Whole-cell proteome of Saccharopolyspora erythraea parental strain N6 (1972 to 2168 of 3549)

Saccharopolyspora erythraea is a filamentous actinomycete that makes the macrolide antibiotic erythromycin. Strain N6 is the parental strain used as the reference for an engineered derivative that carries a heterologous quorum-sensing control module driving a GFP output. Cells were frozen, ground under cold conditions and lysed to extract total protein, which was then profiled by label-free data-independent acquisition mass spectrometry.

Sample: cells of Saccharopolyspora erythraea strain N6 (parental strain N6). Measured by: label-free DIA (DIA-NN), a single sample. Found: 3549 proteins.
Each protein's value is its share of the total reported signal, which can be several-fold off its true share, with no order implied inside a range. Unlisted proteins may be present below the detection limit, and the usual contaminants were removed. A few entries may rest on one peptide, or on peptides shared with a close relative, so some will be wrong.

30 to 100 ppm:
add_1, Adenosine deaminase OtherID_A4FBR1_gene_add
alr, Alanine racemase
bioB, Biotin synthase OtherID_A4FIS6_gene_bioB
cimA, Citramalate synthase OtherID_A4FMP9_gene_leuA2
coaA, Pantothenate kinase
crtI, Phytoene desaturase family protein OtherID_A4FAF6_gene_crtI
cydCD, ABC transporter ATP_binding protein
deoA, Thymidine phosphorylase OtherID_A0ABP3N3P0_gene_GCM10009533_37540
gcl_1, Glyoxylate carboligase OtherID_A4FB21_gene_gcl
GCM10009533_00750, Uncharacterized protein
GCM10009533_00780, GNAT family N_acetyltransferase OtherID_A4FMS4_gene_SACE_6176
GCM10009533_02260, Metal ABC transporter ATP_binding protein OtherID_A4FMC7_gene_SACE_6028
GCM10009533_02380, Gamma_aminobutyraldehyde dehydrogenase OtherID_A4FMB5_gene_SACE_6016
GCM10009533_02440, Uncharacterized protein
GCM10009533_02730, WXG100 family type VII secretion target OtherID_A4FM91_gene_SACE_5986
GCM10009533_02750, YbaB_EbfC DNA_binding family protein OtherID_A4FM89_gene_SACE_5984
GCM10009533_03890, DNA (cytosine_5_)_methyltransferase
GCM10009533_04330, Carbon starvation CstA family protein
GCM10009533_04670, Ribosomal RNA small subunit methyltransferase E OtherID_A4F9S8_gene_sdrD
GCM10009533_04880, Ribonuclease domain_containing protein OtherID_A4F9Q8_gene_SACE_1461
GCM10009533_04950, VOC domain_containing protein OtherID_A4F9Q2_gene_SACE_1455
GCM10009533_05050, Class I SAM_dependent methyltransferase OtherID_A4F9P2_gene_SACE_1445
GCM10009533_05200, VOC domain_containing protein OtherID_A4F9M6_gene_SACE_1429
GCM10009533_06550, MBL fold metallo_hydrolase OtherID_A4FI36_gene_SACE_4442
GCM10009533_06900, Metalloregulator ArsR_SmtB family transcription factor OtherID_A4FI03_gene_SACE_4409
GCM10009533_07950, Ferritin_like protein OtherID_A4FHP6_gene_SACE_4302
GCM10009533_09120, GntR family transcriptional regulator OtherID_A4FLQ3_gene_SACE_5794
GCM10009533_09390, Uncharacterized protein
GCM10009533_09760, IlvD_Edd family dehydratase OtherID_A4FLW7_gene_ilvD5
GCM10009533_10590, Uncharacterized protein
GCM10009533_10730, DUF1565 domain_containing protein OtherID_A4FEI3_gene_SACE_3182
GCM10009533_11150, FAD_binding FR_type domain_containing protein OtherID_A4FEM2_gene_SACE_3222
GCM10009533_11380, TetR family transcriptional regulator OtherID_A4FEP4_gene_SACE_3244
GCM10009533_11850, Thiaminase_2_PQQC domain_containing protein
GCM10009533_12550, Gluconokinase OtherID_A4FF06_gene_SACE_3356
GCM10009533_12600, Arginase OtherID_A4FF10_gene_SACE_3360
GCM10009533_13290, Pirin family protein OtherID_A4FGN6_gene_SACE_3940
GCM10009533_13930, Ornithine cyclodeaminase OtherID_A4FGH5_gene_arcB1
GCM10009533_14070, 3_keto_5_aminohexanoate cleavage protein OtherID_A4FGG1_gene_SACE_3865
GCM10009533_14400, Hemolysin family protein OtherID_A4FGC9_gene_SACE_3833
GCM10009533_14410, Hemolysin family protein OtherID_A4FGC8_gene_SACE_3832
GCM10009533_14560, LacI family DNA_binding transcriptional regulator OtherID_A4FGB3_gene_SACE_3817
GCM10009533_14760, DUF1232 domain_containing protein OtherID_A4FFM6_gene_SACE_3577
GCM10009533_14920, Pyridoxamine 5_phosphate oxidase family protein OtherID_A4FFK8_gene_SACE_3559
GCM10009533_15260, Alpha_beta hydrolase OtherID_A4FFH5_gene_SACE_3526
GCM10009533_15330, Galactitol_1_phosphate 5_dehydrogenase OtherID_A4FFG8_gene_adh
GCM10009533_15440, FCD domain_containing protein OtherID_A4FFF7_gene_SACE_3508
GCM10009533_15470, LUD domain_containing protein OtherID_A4FFF4_gene_SACE_3505
GCM10009533_15860, LysR family transcriptional regulator OtherID_A4FFB7_gene_abaB2
GCM10009533_16020, Alpha_beta fold hydrolase OtherID_A4FFA2_gene_SACE_3453
GCM10009533_16840, DNA ligase (ATP) OtherID_A4FAU8_gene_SACE_1861
GCM10009533_17060, ABC transporter substrate_binding protein OtherID_A4FAX0_gene_SACE_1883
GCM10009533_17430, Response regulator transcription factor OtherID_A4FB05_gene_SACE_1919
GCM10009533_17840, TIGR02611 family protein
GCM10009533_18200, Methyltransferase domain_containing protein OtherID_A4FB79_gene_rrmA
GCM10009533_19200, UvrABC system protein A
GCM10009533_19300, GNAT family N_acetyltransferase OtherID_A4FFZ1_gene_SACE_3692
GCM10009533_19350, SDR family oxidoreductase OtherID_A4FFY6_gene_fabG
GCM10009533_19450, DNA_3_methyladenine glycosylase II
GCM10009533_21410, SCO1664 family protein OtherID_A4FBT5_gene_SACE_2204
GCM10009533_22800, Lipoprotein OtherID_A4FPI0_gene_SACE_6791
GCM10009533_22980, Excreted virulence factor EspC (Type VII ESX diderm) OtherID_A4FPG4_gene_SACE_6774
GCM10009533_23210, Alpha_beta hydrolase
GCM10009533_23400, TIM barrel protein OtherID_A4FPC2_gene_SACE_6731
GCM10009533_23410, 2_hydroxy_3_oxopropionate reductase OtherID_A4FPC1_gene_SACE_6730
GCM10009533_23430, Glycerate kinase OtherID_A4FPB9_gene_glxK
GCM10009533_23780, ATP_binding protein
GCM10009533_23960, YncE family protein OtherID_A4FP70_gene_SACE_6679
GCM10009533_24180, UspA domain_containing protein
GCM10009533_25480, Short chain dehydrogenase OtherID_A4FIR2_gene_SACE_4669
GCM10009533_26450, Metalloregulator ArsR_SmtB family transcription factor OtherID_A4FK14_gene_SACE_5144
GCM10009533_27490, Glucokinase OtherID_A4FAE3_gene_glk
GCM10009533_27650, Methylenetetrahydrofolate reductase OtherID_A4FAF8_gene_metF
GCM10009533_28640, Pentapeptide repeat_containing protein OtherID_A4FPV6_gene_SACE_6918
GCM10009533_28670, Putative restriction endonuclease domain_containing protein
GCM10009533_29000, Uncharacterized protein
GCM10009533_29020, Alpha_beta hydrolase OtherID_A4FPR8_gene_SACE_6879
GCM10009533_29420, Response regulator transcription factor OtherID_A4F7V4_gene_SACE_0787
GCM10009533_29430, Signal transduction histidine kinase subgroup 3 dimerisation and phosphoacceptor domain_containing protein OtherID_A4F7V5_gene_SACE_0788
GCM10009533_29460, Polyprenol_phosphate_mannose__protein mannosyltransferase
GCM10009533_29780, Aromatic acid_H+ symport family MFS transporter
GCM10009533_29960, Uma2 family endonuclease OtherID_A4F807_gene_SACE_0841
GCM10009533_30060, Type II toxin_antitoxin system RelE_ParE family toxin
GCM10009533_30640, histidine kinase OtherID_A4FN81_gene_SACE_6336
GCM10009533_30840, DNA_binding transcriptional regulator of glucitol operon OtherID_A4FN99_gene_SACE_6354
GCM10009533_31010, MerR family transcriptional regulator OtherID_A4FNB6_gene_SACE_6371
GCM10009533_31030, MFS transporter OtherID_A4FNB8_gene_SACE_6373
GCM10009533_31530, Membrane protein OtherID_A4FNG9_gene_SACE_6424
GCM10009533_31570, Biotin_lipoyl_binding carrier protein OtherID_A4FNH3_gene_SACE_6428
GCM10009533_31920, Class I SAM_dependent methyltransferase OtherID_A4FHF9_gene_SACE_4215
GCM10009533_32870, TetR_AcrR family transcriptional regulator OtherID_A4FQN0_gene_SACE_7197
GCM10009533_33070, DUF1707 domain_containing protein OtherID_A4FQQ1_gene_SACE_7218
GCM10009533_33210, Translation initiation factor IF_2 OtherID_A4FQR6_gene_SACE_7233
GCM10009533_33720, ABC_type polar_amino_acid transporter OtherID_A4FQW7_gene_SACE_7284
GCM10009533_33980, MGMT family protein OtherID_A4F8N2_gene_SACE_1075
GCM10009533_34250, endopeptidase La
GCM10009533_34440, Phenylacetate_coenzyme A ligase OtherID_A4F8S6_gene_paaK_2
GCM10009533_34780, Helix_turn_helix domain_containing protein OtherID_A4F8V7_gene_SACE_1154
GCM10009533_35200, Glycosyltransferase 87 family protein OtherID_A4F642_gene_SACE_0164
GCM10009533_35350, Helix_turn_helix transcriptional regulator OtherID_A4F655_gene_SACE_0177
GCM10009533_35710, L,D_TPase catalytic domain_containing protein OtherID_A4F690_gene_SACE_0212
GCM10009533_37150, N_6 DNA methylase OtherID_A4FP05_gene_SACE_6614
GCM10009533_37200, Heavy_metal_associated domain_containing protein OtherID_A4FP01_gene_SACE_6610
GCM10009533_37760, Ribbon_helix_helix protein CopG domain_containing protein OtherID_A4FNU9_gene_SACE_6556
GCM10009533_37960, Secreted protein OtherID_A4FNS9_gene_SACE_6536
GCM10009533_37970, Peptidase M20 domain_containing protein 2
GCM10009533_38200, PPE domain_containing protein OtherID_A4FNQ7_gene_SACE_6513
GCM10009533_38460, DUF2975 domain_containing protein OtherID_A4F765_gene_SACE_0543
GCM10009533_38520, Uncharacterized protein
GCM10009533_38820, EccD_like transmembrane domain_containing protein OtherID_A4F7A1_gene_SACE_0580
GCM10009533_39130, NCS2 family permease OtherID_A4F7D1_gene_SACE_0610
GCM10009533_39390, MarR family transcriptional regulator OtherID_A4FH65_gene_slyA
GCM10009533_39790, MarR family transcriptional regulator OtherID_A4FH26_gene_SACE_4080
GCM10009533_40030, ABC transporter ATP_binding protein OtherID_A4F8Z2_gene_SACE_1191
GCM10009533_40110, nicotinamidase OtherID_A4F900_gene_pncA
GCM10009533_40200, Rhomboid family intramembrane serine protease OtherID_A4F909_gene_SACE_1208
GCM10009533_40630, Aldo_keto reductase
GCM10009533_40970, Rhomboid family intramembrane serine protease
GCM10009533_41000, SRPBCC family protein OtherID_A4F5R1_gene_SACE_0032
GCM10009533_41500, UPF0301 protein GCM10009533_41500
GCM10009533_41560, Mycoredoxin OtherID_A4FR51_gene_SACE_7370
GCM10009533_41650, Glycosyltransferase 87 family protein OtherID_A4FR42_gene_SACE_7361
GCM10009533_42170, HTH marR_type domain_containing protein OtherID_A4FQ81_gene_SACE_7045
GCM10009533_43040, Glyoxalase_like domain_containing protein OtherID_A4FC23_gene_SACE_2294
GCM10009533_45670, Uma2 family endonuclease OtherID_A4F6G1_gene_SACE_0286
GCM10009533_45900, Methyltransferase type 11 domain_containing protein OtherID_A4F6I5_gene_SACE_0310
GCM10009533_46140, MarP family serine protease OtherID_A4F6K9_gene_SACE_0334
GCM10009533_46590, HTH luxR_type domain_containing protein OtherID_A4FQG5_gene_SACE_7132
GCM10009533_47130, Mycothiol_dependent maleylpyruvate isomerase metal_binding domain_containing protein OtherID_A4FH05_gene_SACE_4059
GCM10009533_47690, MarR family transcriptional regulator OtherID_A4FGU9_gene_marR
GCM10009533_48170, FAD_dependent oxidoreductase OtherID_A4FL70_gene_padAd2
GCM10009533_48850, Salicylate synthase OtherID_A4FD46_gene_trpE
GCM10009533_49090, Spermidine synthase
GCM10009533_49140, Right handed beta helix domain_containing protein
GCM10009533_49250, Endonuclease_exonuclease_phosphatase family protein OtherID_A4F6U9_gene_SACE_0425
GCM10009533_49260, MarR family transcriptional regulator OtherID_A4F6V0_gene_SACE_0426
GCM10009533_49310, 2_5 RNA ligase family protein OtherID_A4F6V5_gene_SACE_0431
GCM10009533_49890, BTAD domain_containing putative transcriptional regulator OtherID_A4F713_gene_SACE_0488
GCM10009533_50340, Alpha_beta fold hydrolase OtherID_A4FAM2_gene_SACE_1781
GCM10009533_51840, DUF3558 domain_containing protein
GCM10009533_52500, Uncharacterized protein
GCM10009533_52800, MaoC_PaaZ C_terminal domain_containing protein OtherID_A4FQY5_gene_SACE_7302
GCM10009533_52810, TetR_AcrR family transcriptional regulator OtherID_A4FQY4_gene_SACE_7301
GCM10009533_53400, Uncharacterized protein
GCM10009533_53520, Substrate_binding domain_containing protein OtherID_A4FLC1_gene_rbsC
GCM10009533_54350, Methyltransferase domain_containing protein OtherID_A4FIW0_gene_SACE_4717
GCM10009533_56680, Metallopeptidase family protein OtherID_A4FNK6_gene_SACE_6462
GCM10009533_56740, NUDIX hydrolase
GCM10009533_56780, Uncharacterized protein
GCM10009533_57030, Uncharacterized protein
GCM10009533_57140, Beta_glucosidase OtherID_A4FKW1_gene_bglB2
GCM10009533_59130, IclR family transcriptional regulator
GCM10009533_59330, GntR family transcriptional regulator OtherID_A4FJV2_gene_SACE_5068
GCM10009533_60960, TetR_AcrR family transcriptional regulator OtherID_A4F7G7_gene_SACE_0646
GCM10009533_61160, RNA methyltransferase OtherID_A4F7E7_gene_SACE_0626
GCM10009533_61630, TetR family transcriptional regulator OtherID_A4FDV1_gene_SACE_2948
GCM10009533_62680, HTH tetR_type domain_containing protein
GCM10009533_62850, NUDIX domain_containing protein OtherID_A4F8K9_gene_SACE_1052
GCM10009533_63160, Substrate_binding domain_containing protein OtherID_A4F7I4_gene_SACE_0664
GCM10009533_63180, Uncharacterized protein
GCM10009533_63190, FtsK_SpoIIIE domain_containing protein OtherID_A4F7I7_gene_SACE_0667
GCM10009533_63900, TetR_AcrR family transcriptional regulator OtherID_A4FKH6_gene_SACE_5312
GCM10009533_64090, Mph(A) family macrolide 2_phosphotransferase OtherID_A4F5V1_gene_mphB
GCM10009533_64650, MFS transporter OtherID_A4FP44_gene_SACE_6653
GCM10009533_64770, Medium chain dehydrogenase_reductase family protein OtherID_A4FP32_gene_SACE_6641
GCM10009533_64810, Metal_dependent hydrolase OtherID_A4FP28_gene_SACE_6637
GCM10009533_65150, PDZ domain_containing protein OtherID_A4F7T2_gene_SACE_0765
GCM10009533_65430, DUF1844 domain_containing protein OtherID_A4FKE6_gene_SACE_5282
GCM10009533_67940, DeoR_GlpR family DNA_binding transcription regulator OtherID_A4FN61_gene_SACE_6315
GCM10009533_69100, Methyltransferase FkbM domain_containing protein OtherID_A4FJ89_gene_SACE_4849
GCM10009533_69420, PPE family protein OtherID_A4F8E3_gene_SACE_0986
GCM10009533_69540, histidine kinase OtherID_A4F8F5_gene_SACE_0998
GCM10009533_69610, GntR family transcriptional regulator OtherID_A4FHK3_gene_SACE_4259
GCM10009533_69800, Adenosylcobinamide amidohydrolase OtherID_A4FNP2_gene_SACE_6498
GCM10009533_71010, XRE family transcriptional regulator OtherID_A4FHI5_gene_SACE_4241
GCM10009533_71530, DJ_1_PfpI family protein OtherID_A4FHL3_gene_SACE_4269
GCM10009533_71650, DivIVA domain_containing protein OtherID_A4F8I3_gene_SACE_1026
hutI, Imidazolonepropionase OtherID_A4FNE8_gene_hutI
iolD, 3D_(3,5_4)_trihydroxycyclohexane_1,2_dione acylhydrolase (Decyclizing) OtherID_A4FK55_gene_SACE_5186
leuA_1, 2_isopropylmalate synthase
lnt, Apolipoprotein N_acyltransferase
pcaD, 3_oxoadipate enol_lactonase OtherID_A4FFG0_gene_catD2
pkaE, non_specific serine_threonine protein kinase OtherID_A4F830_gene_pkn6
proP_1, Putative proline_betaine transporter
radA, DNA repair protein RadA OtherID_A4F6W0_gene_radA
rfe, Undecaprenyl_phosphate alpha_N_acetylglucosaminyltransferase OtherID_A0ABN1DQB5_gene_GCM10009533_55080
SACE_0617, DsbA_like thioredoxin domain protein
SACE_4144, Cytochrome P450 monooxygenase OtherID_Q5VKQ6_gene_GCM10009533_32620
SACE_4252, Amino acid permease_associated region
SACE_5143, Arsenical resistance protein_arsenate reductase OtherID_A0ABP3MUZ9_gene_arsB
SACE_5643, Lipoprotein OtherID_Q0H2Y8_gene_GCM10009533_48520
SACE_6469, 3_methyladenine DNA glycosylase_8_oxoguanine DNA glycosylase OtherID_A0ABN1DSB7_gene_GCM10009533_56760
SACE_6655, Pentapeptide repeat family protein
truA, tRNA pseudouridine synthase A OtherID_A4FPJ0_gene_truA
ugpC_2, Sn_glycerol_3_phosphate ABC transporter ATP_binding protein UgpC OtherID_A4F6X8_gene_SACE_0454
ureA, Urease subunit gamma OtherID_A4F7F5_gene_ureA
ureG_2, Urease accessory protein UreG OtherID_A4FCP1_gene_ureG2